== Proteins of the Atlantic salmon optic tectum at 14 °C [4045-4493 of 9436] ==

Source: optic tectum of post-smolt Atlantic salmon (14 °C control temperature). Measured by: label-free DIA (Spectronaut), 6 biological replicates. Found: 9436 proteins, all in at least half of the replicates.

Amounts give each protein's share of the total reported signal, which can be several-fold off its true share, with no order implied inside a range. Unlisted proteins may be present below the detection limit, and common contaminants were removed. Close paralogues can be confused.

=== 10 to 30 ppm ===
Gene	Protein
AAKG1	5'-AMP-activated protein kinase subunit gamma-1
abhd10	Mycophenolic acid acyl-glucuronide esterase, mitochondrial
acl6b	Actin-like protein 6B isoform X1
ADK	Adenosine kinase
ak3	GTP:AMP phosphotransferase AK3, mitochondrial
amdhd2	N-acetylglucosamine-6-phosphate deacetylase
ANR46	Ankyrin repeat domain-containing protein 46
ANXA4	Annexin
ap3m1	AP-3 complex subunit mu-1 isoform X1
apbb2	Amyloid beta A4 precursor protein-binding family B member 2 isoform X1
apoo	MICOS complex subunit
ARD1H	N-terminal amino-acid N(alpha)-acetyltransferase NatA
ARL9	ADP-ribosylation factor-like protein 9
ATG5	Autophagy protein 5
bcas3	Breast carcinoma-amplified sequence 3 isoform X1
BOLA1	BolA-like protein 1
bre	BRISC and BRCA1-A complex member 2
CBR4	Carbonyl reductase 4
cc134	Coiled-coil domain-containing protein 134 isoform X1
cd200	OX-2 membrane glycoprotein
clstn1	Calsyntenin-1 isoform X1
cnpy3	Canopy homolog 3 isoform X1
cntfr	Ciliary neurotrophic factor receptor subunit alpha
coasy	Bifunctional coenzyme A synthase isoform X1
CRP	Pentraxin family member
ctsw	Cathepsin W isoform X2
cul2	Cullin-2 isoform X1
dbnl	Drebrin-like protein isoform X1
dbt	Dihydrolipoamide acetyltransferase component of pyruvate dehydrogenase complex
dead	Nuclear pore complex protein Nup93
dhcr24	Delta(24)-sterol reductase
dis3l2	DIS3-like exonuclease 2
dlg2	Disks large homolog 2 isoform X1
dnah2	dynein heavy chain 2, axonemal
dolpp1	Dolichyldiphosphatase
edc4	Enhancer of mRNA-decapping protein 4
EI2BE	eIF-2B GDP-GTP exchange factor subunit epsilon
eif3h	Eukaryotic translation initiation factor 3 subunit H
ensa	Alpha-endosulfine
epb41	Protein 4.1 isoform X1
epha7	receptor protein-tyrosine kinase
exoc1	Exocyst complex component 1 isoform X1
fam98a	Protein FAM98A
fbxl15	F-box/LRR-repeat protein 15
FEL	Fish-egg lectin
fus	RNA-binding protein FUS isoform X1
gart	Trifunctional purine biosynthetic protein adenosine-3
gfod1	Glucose-fructose oxidoreductase domain-containing protein 1
gmpaa	Mannose-1-phosphate guanyltransferase alpha-A isoform X1
gmppb	mannose-1-phosphate guanylyltransferase
GNAI3	Guanine nucleotide-binding protein G(K) subunit alpha
gys1	Glycogen [starch] synthase
hebp1	Heme-binding protein 1 isoform X1
hectd3	E3 ubiquitin-protein ligase HECTD3 isoform X1
hnrll	Heterogeneous nuclear ribonucleoprotein L-like isoform X1
IF1AX	Eukaryotic translation initiation factor 4C
KU70	ATP-dependent DNA helicase 2 subunit 1
LAP2B	Lamina-associated polypeptide 2, isoforms beta/gamma
lgi2	Leucine-rich repeat LGI family member 2
LOC100194655	ADP/ATP translocase
LOC100196681	Far upstream element-binding protein 3 isoform X1
LOC100286423	FACT complex subunit SSRP1
LOC100380640	Glycylpeptide N-tetradecanoyltransferase
LOC100380696	Fibronectin
LOC100380760	Band 4.1-like protein 2 isoform X1
LOC106560277	Uncharacterized protein KIAA1211 homolog isoform X1
LOC106560665	HECT-type E3 ubiquitin transferase
LOC106560707	carnitine O-palmitoyltransferase
LOC106560878	Protein transport protein Sec31A-like
LOC106560895	Peroxisomal trans-2-enoyl-CoA reductase
LOC106560977	DCC-interacting protein 13-beta-like
LOC106560979	Plexin-B2-like
LOC106561048	MOB kinase activator 2-like isoform X1
LOC106561056	Ras-related protein Rab-19-like
LOC106561144	Repulsive guidance molecule A-like
LOC106561152	Talin-2-like isoform X1
LOC106562435	Unconventional myosin-Va-like
LOC106562638	ATP-dependent Clp protease ATP-binding subunit clpX-like, mitochondrial
LOC106562700	Coronin
LOC106562750	Cystathionine beta-synthase
LOC106562837	Calcium-binding mitochondrial carrier protein SCaMC-2-like
LOC106562900	Solute carrier family 12 member 2-like isoform X1
LOC106563269	E3 ubiquitin-protein ligase TRIM32-like
LOC106563488	non-specific serine/threonine protein kinase
LOC106563526	Transmembrane protein 178B-like
LOC106563584	Ribosomal protein S6 kinase
LOC106563603	Mycophenolic acid acyl-glucuronide esterase, mitochondrial-like
LOC106563684	Ras-related protein Rab-39B-like
LOC106563747	LMBR1 domain-containing protein 2-B-like
LOC106563878	Tripartite motif-containing protein 3-like
LOC106564193	Calmodulin-regulated spectrin-associated protein 3-like
LOC106564476	Leucine-rich repeat protein SHOC-2-like
LOC106564497	Low-density lipoprotein receptor-like
LOC106564608	Centrosomal protein of 170 kDa-like
LOC106564745	Probable G-protein coupled receptor 179 isoform X1
LOC106564805	Oxysterol-binding protein
LOC106564825	Striatin-like isoform X1
LOC106564830	Complement C3-like
LOC106564872	Sorting nexin-24-like isoform X1
LOC106564875	Ubiquitin carboxyl-terminal hydrolase 34-like
LOC106564895	Diacylglycerol kinase
LOC106565228	Intermediate filament protein ON3-like
LOC106565436	SAP domain-containing ribonucleoprotein-like isoform X2
LOC106565576	Metabotropic glutamate receptor 3
LOC106565727	Contactin-4-like isoform X1
LOC106565841	Membrane-associated guanylate kinase, WW and PDZ domain-containing protein 1-like isoform X1
LOC106565849	Calcium-dependent secretion activator 1 isoform X6
LOC106566299	ER membrane protein complex subunit 1
LOC106566303	Calcium-transporting ATPase
LOC106566316	Uncharacterized protein
LOC106566468	Deoxyribonuclease gamma-like isoform X1
LOC106566514	Ankyrin-1-like isoform X1
LOC106566663	NACHT, LRR and PYD domains-containing protein 3-like isoform X1
LOC106566795	Oxysterol-binding protein
LOC106566799	propionate--CoA ligase
LOC106566938	Choline/ethanolaminephosphotransferase 1-like
LOC106567029	Structural maintenance of chromosomes protein
LOC106567088	SAP domain-containing ribonucleoprotein-like isoform X2
LOC106567116	Phospholipid-transporting ATPase
LOC106567408	Calcium/calmodulin-dependent protein kinase kinase 1-like isoform X1
LOC106567767	Non-POU domain-containing octamer-binding protein-like isoform X1
LOC106567773	Zinc finger MYM-type protein 3-like
LOC106567775	Immunoglobulin-binding protein 1-like isoform X1
LOC106567806	Non-histone chromosomal protein HMG-14A-like
LOC106567848	Glutamate receptor
LOC106567878	Misshapen-like kinase 1 isoform X1
LOC106567917	Non-histone chromosomal protein HMG-14-like
LOC106568034	Connector enhancer of kinase suppressor of ras 2-like
LOC106568174	Amino acid transporter
LOC106568201	Coronin
LOC106568295	Tyrosine-protein phosphatase non-receptor type
LOC106568312	Membrane-associated phosphatidylinositol transfer protein 2-like
LOC106568351	Protein prune homolog 2-like isoform X1
LOC106568618	Poly(U)-binding-splicing factor PUF60-like
LOC106568699	ATP-dependent zinc metalloprotease YME1L1-like isoform X1
LOC106568891	Uncharacterized protein isoform X1
LOC106568943	Homer protein homolog 3-like isoform X1
LOC106569165	Desmoplakin-like isoform X1
LOC106569188	3-dehydrosphinganine reductase
LOC106569642	small monomeric GTPase
LOC106569692	Myomegalin-like
LOC106570001	Voltage-dependent calcium channel gamma-4 subunit-like
LOC106570123	Chromosomal protein D1-like
LOC106570363	Enhancer of filamentation 1-like
LOC106570366	Glutathione S-transferase A-like
LOC106570406	Cilia- and flagella-associated protein 20 isoform X1
LOC106570460	Collagen alpha-2(I) chain isoform X1
LOC106570580	Hyccin-like isoform X1
LOC106570630	CLIP-associating protein 2-like
LOC106570720	Regulating synaptic membrane exocytosis protein 3-like
LOC106571088	Protein farnesyltransferase subunit beta
LOC106571276	Heterogeneous nuclear ribonucleoprotein Q-like isoform X1
LOC106571738	1-phosphatidylinositol 4,5-bisphosphate phosphodiesterase beta-1-like
LOC106572023	von Willebrand factor A domain-containing protein 1-like
LOC106572032	Calcium-transporting ATPase
LOC106572210	Rab3 GTPase-activating protein non-catalytic subunit-like isoform X1
LOC106572399	Cell division control protein 42 homolog
LOC106572400	Probable carboxypeptidase PM20D1.2
LOC106572607	Ganglioside-induced differentiation-associated protein 1-like 1
LOC106573421	Serine/threonine-protein phosphatase 6 regulatory subunit 2-like isoform X1
LOC106573427	C2 domain-containing protein 5-like isoform X1
LOC106573430	IQ motif and SEC7 domain-containing protein 3-like isoform X1
LOC106573538	Uncharacterized protein LOC106573538
LOC106573861	Serine/arginine-rich splicing factor 11-like
LOC106573875	Dipeptidyl peptidase 9-like isoform X1
LOC106574100	Tumor protein p63-regulated gene 1-like protein
LOC106574168	WD repeat-containing protein 47-like isoform X1
LOC106574392	Ladderlectin-like
LOC106574469	Neutral cholesterol ester hydrolase 1-like
LOC106574647	Tetraspanin
LOC106575426	Phospholipase D1-like
LOC106575604	protein-serine/threonine phosphatase
LOC106575709	Bifunctional purine biosynthesis protein ATIC
LOC106575807	Voltage-dependent L-type calcium channel subunit beta-4-like
LOC106576188	Calcium/calmodulin-dependent protein kinase type 1D-like isoform X1
LOC106576312	Protein phosphatase 1 regulatory subunit 12A-like isoform X1
LOC106576394	Anoctamin
LOC106576680	Golgi-specific brefeldin A-resistance guanine nucleotide exchange factor 1-like isoform X1
LOC106576716	Monoacylglycerol lipase ABHD12-like isoform X1
LOC106576778	Gamma-aminobutyric acid receptor subunit pi-like isoform X1
LOC106576856	Protein O-GlcNAcase-like isoform X1
LOC106576863	Stress-activated protein kinase JNK
LOC106577155	non-specific serine/threonine protein kinase
LOC106577249	Cell division cycle and apoptosis regulator protein 1-like isoform X1
LOC106577492	GrpE protein homolog
LOC106577531	Basal cell adhesion molecule-like isoform X1
LOC106578560	Kinesin-like protein
LOC106578658	Leucine zipper transcription factor-like protein 1
LOC106578928	Protein transport protein Sec24C-like isoform X1
LOC106579021	Arf-GAP with dual PH domain-containing protein 1-like isoform X1
LOC106579296	Rho GTPase-activating protein 44-like isoform X1
LOC106579452	SH3 domain-containing kinase-binding protein 1-like isoform X1
LOC106579970	Nascent polypeptide-associated complex subunit alpha, muscle-specific form-like
LOC106580084	Vacuolar protein sorting-associated protein 13A-like isoform X1
LOC106580090	tubulin-glutamate carboxypeptidase
LOC106580331	AP complex subunit beta
LOC106580376	Phosphatidylinositol transfer protein beta isoform isoform X1
LOC106580858	WD repeat-containing protein 20-like isoform X1
LOC106580918	Mitochondrial fission factor
LOC106581338	NADH dehydrogenase (Ubiquinone) complex I, assembly factor 6-like
LOC106581411	putative N-acetylated-alpha-linked acidic dipeptidase
LOC106581533	T-lymphoma invasion and metastasis-inducing protein 1-like
LOC106581831	non-specific serine/threonine protein kinase
LOC106582018	Phosphoinositide phospholipase C
LOC106582031	Inosine-uridine preferring nucleoside hydrolase-like isoform X1
LOC106582178	Islet cell autoantigen 1-like
LOC106582264	Phosphodiesterase
LOC106582807	Glutamate receptor
LOC106582837	Dolichyl-diphosphooligosaccharide--protein glycosyltransferase subunit 2
LOC106583081	Striatin-interacting protein 1 homolog isoform X1
LOC106583168	Anion exchange protein
LOC106583316	Sodium/potassium-transporting ATPase subunit alpha
LOC106583505	Contactin-2-like
LOC106583833	Constitutive coactivator of PPAR-gamma-like protein 1 homolog isoform X3
LOC106583843	Histone deacetylase 11-like
LOC106583951	Malic enzyme
LOC106584025	KN motif and ankyrin repeat domain-containing protein 4-like
LOC106584033	Adenylate kinase 4, mitochondrial
LOC106584163	Uncharacterized protein KIAA1107-like isoform X1
LOC106584197	Rho GTPase-activating protein 39-like isoform X1
LOC106584842	Carbonic anhydrase
LOC106585088	Serine/threonine-protein phosphatase PGAM5, mitochondrial-like isoform X1
LOC106585225	3-oxoacyl-[acyl-carrier-protein] reductase FabG-like
LOC106585510	Splicing factor 3A subunit 1-like isoform X1
LOC106585689	Guanine nucleotide-binding protein G(Q) subunit alpha
LOC106585952	WD repeat and FYVE domain-containing protein 3-like
LOC106586032	Guanine nucleotide-binding protein G(I)/G(S)/G(O) subunit gamma-13-like isoform X1
LOC106586162	Formin-like protein 2 isoform X1
LOC106586165	Pre-mRNA-processing factor 40 homolog A-like isoform X1
LOC106586691	Cystathionine beta-synthase
LOC106587284	Thymidine kinase 2, mitochondrial-like isoform X1
LOC106587292	T-cell immunomodulatory protein-like
LOC106587417	protein kinase C
LOC106587688	Cell surface glycoprotein 1-like
LOC106587815	LysM and putative peptidoglycan-binding domain-containing protein 2-like
LOC106587883	LRP chaperone MESD
LOC106588347	Protein AF1q
LOC106588450	CCR4-NOT transcription complex subunit 3-like isoform X1
LOC106588535	Ras/Rap GTPase-activating protein SynGAP-like isoform X1
LOC106588600	Regulator of G-protein signaling 6-like isoform X1
LOC106588694	tRNA (cytosine(34)-C(5))-methyltransferase
LOC106588886	Ras-related protein Rab-5A
LOC106589075	Importin subunit alpha
LOC106589149	N-terminal EF-hand calcium-binding protein 1-like
LOC106589265	Gamma-tubulin complex component
LOC106589294	Unconventional myosin-Id-like
LOC106589384	Pantothenate kinase 3-like isoform X1
LOC106589391	Xaa-Pro aminopeptidase 1-like
LOC106589408	DNA-directed RNA polymerase II subunit 1-like isoform X1
LOC106589449	ADP-ribosylation factor-binding protein GGA1-like
LOC106589535	Cold shock domain-containing protein C2-like
LOC106589666	Regulator of G-protein signaling 17-like isoform X1
LOC106589745	Endoplasmic reticulum lectin
LOC106590252	2,3-dehydroadipyl-CoA hydratase-like isoform X1
LOC106590652	Polypyrimidine tract-binding protein 2-like isoform X1
LOC106590780	TGF-beta-activated kinase 1 and MAP3K7-binding protein 1-like
LOC106591029	Ankyrin-3-like
LOC106591262	Uncharacterized protein isoform X1
LOC106591268	Sulfhydryl oxidase
LOC106591656	Paralemmin-1-like
LOC106591792	14 kDa phosphohistidine phosphatase
LOC106591834	Collagen alpha-2(VI) chain-like
LOC106591988	Kinesin-associated protein 3-like isoform X1
LOC106592054	Cartilage acidic protein 1-like
LOC106592057	Mitogen-activated protein kinase 1-like
LOC106592084	Uncharacterized protein LOC106592084
LOC106592130	N-acyl-phosphatidylethanolamine-hydrolyzing phospholipase D-like isoform X1
LOC106592465	CLIP-associating protein 2-like
LOC106592965	Coronin-7-like
LOC106593005	SHC-transforming protein 1-like
LOC106593730	Ryanodine receptor 2-like
LOC106593819	Smith-Magenis syndrome chromosomal region candidate gene 8 protein-like
LOC106594265	Receptor-type tyrosine-protein phosphatase epsilon-like
LOC106594347	UDP-glucose 6-dehydrogenase-like
LOC106594696	Uncharacterized protein DDB_G0290685-like
LOC106594815	Huntingtin-like
LOC106595057	Protein furry homolog
LOC106595143	UTP--glucose-1-phosphate uridylyltransferase
LOC106595368	UPF0585 protein C16orf13 homolog A-like
LOC106595578	Hsp90 co-chaperone Cdc37
LOC106595827	Elongation factor 2-like
LOC106598065	Abl interactor 1-like
LOC106599297	Exocyst complex component 3-like
LOC106599430	Laminin subunit gamma-1-like
LOC106599451	Brefeldin A-inhibited guanine nucleotide-exchange protein 1-like isoform X1
LOC106599479	Disco-interacting protein 2 homolog C isoform X1
LOC106599664	Laminin subunit alpha-3-like isoform X1
LOC106599718	Cell division cycle 5-like protein
LOC106599880	Synaptosomal-associated protein 47-like isoform X1
LOC106600492	Succinate dehydrogenase cytochrome b560 subunit, mitochondrial
LOC106600642	Phosphatidylinositol transfer protein beta isoform-like isoform X1
LOC106600666	Serine/arginine repetitive matrix protein 2-like
LOC106601269	Proteasome activator complex subunit 3-like
LOC106601353	Choline transporter-like protein
LOC106601504	Dual specificity mitogen-activated protein kinase kinase 4-like isoform X1
LOC106601605	RNA helicase
LOC106601855	RNA-binding protein with serine-rich domain 1-like isoform X2
LOC106602024	Sorting nexin
LOC106602025	Epsin-3-like
LOC106602091	proteasome-associated protein ECM29 homolog
LOC106602125	Proteasome-associated protein ECM29 homolog
LOC106602192	Calcium uptake protein 3, mitochondrial-like isoform X1
LOC106602197	Calcium uptake protein 3, mitochondrial-like
LOC106602229	Fatty-acid amide hydrolase 2-A-like isoform X1
LOC106602664	NAD(P)(+)--arginine ADP-ribosyltransferase
LOC106603001	RNA transcription, translation and transport factor protein
LOC106603067	MAP7 domain-containing protein 2-like isoform X1
LOC106603098	Proteasome subunit beta
LOC106603211	Nucleophosmin
LOC106603397	Serrate RNA effector molecule homolog
LOC106603481	Zinc finger protein 346-like isoform X1
LOC106603515	A-kinase anchor protein 10, mitochondrial-like
LOC106603536	Microtubule-associated protein 6 homolog isoform X1
LOC106603561	Non-histone chromosomal protein HMG-14-like
LOC106603637	otoferlin-like
LOC106603664	Dystrobrevin
LOC106603829	Long-chain-fatty-acid--CoA ligase
LOC106603924	Glutamate receptor 1-like isoform X1
LOC106604359	Bifunctional epoxide hydrolase 2-like
LOC106604382	Pre-mRNA-processing factor 39-like isoform X1
LOC106604901	Ras-related protein Rab-33A-like
LOC106604924	Lysine-specific demethylase
LOC106604959	Fragile X mental retardation protein 1 homolog B-like isoform X1
LOC106605158	Upstream stimulatory factor 2-like isoform X1
LOC106605435	Nucleoside diphosphate-linked moiety X motif 17
LOC106605890	Serine/threonine protein phosphatase 2A regulatory subunit
LOC106606355	Dual specificity mitogen-activated protein kinase kinase 6-like
LOC106606498	DnaJ homolog subfamily A member 3, mitochondrial-like isoform X1
LOC106606661	Parvalbumin
LOC106606768	Voltage-dependent P/Q-type calcium channel subunit alpha-1A-like
LOC106606941	Protein SCO1 homolog, mitochondrial-like isoform X1
LOC106606975	Na(+)/H(+) exchange regulatory cofactor NHE-RF
LOC106607126	Heme-binding protein 1-like
LOC106607137	GTPase IMAP family member 7-like
LOC106607699	5'-nucleotidase
LOC106607860	Epoxide hydrolase 1
LOC106607995	Metabotropic glutamate receptor 1-like isoform X1
LOC106608002	Utrophin-like isoform X1
LOC106608160	Acyl-coenzyme A thioesterase 1-like
LOC106608207	Sodium/potassium/calcium exchanger 4-like isoform X1
LOC106608231	polynucleotide adenylyltransferase
LOC106608247	non-specific serine/threonine protein kinase
LOC106608759	Diamine acetyltransferase 2-like
LOC106609325	10-formyltetrahydrofolate dehydrogenase
LOC106609605	Exocyst complex component Sec8
LOC106609628	Protein piccolo-like
LOC106610238	ELMO domain-containing protein 2-like
LOC106610245	Ovochymase-2-like isoform X1
LOC106610253	ELMO domain-containing protein 2-like
LOC106610343	Calcium uniporter protein
LOC106610886	Cytosolic 5'-nucleotidase 1A-like isoform X1
LOC106610960	Kinesin light chain
LOC106611071	Regulator of G-protein signaling 6-like isoform X1
LOC106611338	Serine/threonine protein phosphatase 2A regulatory subunit
LOC106611359	XK-related protein
LOC106611706	Diacylglycerol kinase
LOC106611977	Casein kinase I isoform alpha-like isoform X1
LOC106612091	Tetratricopeptide repeat protein 9C-like
LOC106612308	FAS-associated factor 2
LOC106612325	DNA helicase
LOC106612623	AarF domain-containing protein kinase 4-like
LOC106612879	Methylosome subunit pICln
LOC106613061	ES1 protein homolog, mitochondrial-like
LOC106613220	PCTP-like protein
LOC106613326	Beta-arrestin-1 isoform X1
LOC106613829	Vesicle-trafficking protein SEC22b-B isoform X1
map2k1ip1	Mitogen-activated protein kinase kinase 1 interacting protein
MARCS	Myristoylated alanine-rich C-kinase substrate
micu1	Calcium uptake protein 1, mitochondrial isoform X1
MKK6	mitogen-activated protein kinase kinase
mrpl9	39S ribosomal protein L9, mitochondrial
mrps11	28S ribosomal protein S11, mitochondrial isoform X1
mrps17	28S ribosomal protein S17, mitochondrial isoform X1
mrps25	28S ribosomal protein S25, mitochondrial
msi2h	RNA-binding protein Musashi homolog 2 isoform X1
MSPD2	Motile sperm domain-containing protein 2
MSRB2	Peptide-methionine (R)-S-oxide reductase
mthfs	5-formyltetrahydrofolate cyclo-ligase
mtm1	Phosphatidylinositol-3,5-bisphosphate 3-phosphatase
nagk	N-acetyl-D-glucosamine kinase
nampt	Nicotinamide phosphoribosyltransferase
NARG1	N-alpha-acetyltransferase 15, NatA auxiliary subunit
ncstn	Nicastrin
NEC2	Neuroendocrine convertase 2
nedd4l	HECT-type E3 ubiquitin transferase
nlgn1	Neuroligin-1 isoform X1
NMNA1	Nicotinamide-nucleotide adenylyltransferase
OX2G	OX-2 membrane glycoprotein
pacs2	Phosphofurin acidic cluster sorting protein 2 isoform X1
pald1	Paladin
PCNP	PEST proteolytic signal-containing nuclear protein
pcyox1l	Prenylcysteine oxidase-like isoform X1
PFD6	Prefoldin subunit 6
PGTB	Geranylgeranyl transferase type-2 subunit beta
pip4k2a	Phosphatidylinositol 5-phosphate 4-kinase type-2 alpha
PPGB	Carboxypeptidase
prkaa2	Acetyl-CoA carboxylase kinase
psmb7	Proteasome subunit beta
ptrf	Polymerase I and transcript release factor
pum1	Pumilio homolog 1 isoform X1
PUR1	Amidophosphoribosyltransferase
purg	Purine-rich element-binding protein gamma
PYRD	Dihydroorotate dehydrogenase (quinone), mitochondrial
QOR	Quinone oxidoreductase
rab12	Ras-related protein Rab-12
rabgap1	Rab GTPase-activating protein 1 isoform X1
rbm12	RNA-binding protein 12
rbm8a	RNA-binding protein 8A
RBX2	RING-box protein 2
renbp	N-acylglucosamine 2-epimerase
RL28	60S ribosomal protein L28
RPAB5	DNA-directed RNA polymerases I, II, and III subunit RPABC5
RPB3	DNA-directed RNA polymerase II subunit RPB3
RPB7	DNA-directed RNA polymerase subunit
rpl32	60S ribosomal protein L32
rps7	Small ribosomal subunit protein eS7
S10A1	Protein S100
S10A5	Protein S100-A5-like
SAE2	SUMO-activating enzyme subunit 2
sec13	Protein SEC13 homolog isoform X1
sez6l2	Seizure 6-like protein 2
SLAF7	SLAM family member 7
sltm	SAFB-like transcription modulator
SNAA	Alpha-soluble NSF attachment protein
snta1	Alpha-1-syntrophin
sparc	SPARC
SPCS2	Signal peptidase complex subunit 2
srp68	Signal recognition particle subunit SRP68
stambp	STAM-binding protein
stxbp3	Syntaxin-binding protein 3
syt16	Synaptotagmin-16 isoform X1
th	Tyrosine 3-monooxygenase
them6	Protein THEM6 isoform X1
TIM13	Mitochondrial import inner membrane translocase subunit
tmem132e	Transmembrane protein 132E isoform X1
TPP1	Tripeptidyl-peptidase 1
trappc11	Trafficking protein particle complex subunit 11
TSNAX	Translin-associated protein X
ttr	Transthyretin
TYPX	Nucleoredoxin
UBL5	Ubiquitin-like protein 5
ubr1	E3 ubiquitin-protein ligase
UEVLD	Ubiquitin-conjugating enzyme E2 variant 3
UFSP2	Ufm1-specific protease 2
usp11	ubiquitinyl hydrolase 1
vamp7	Vesicle-associated membrane protein 7
vps41	Vacuolar protein sorting-associated protein 41 homolog
WBP2	WW domain-binding protein 2
wdr55	WD repeat-containing protein 55 isoform X1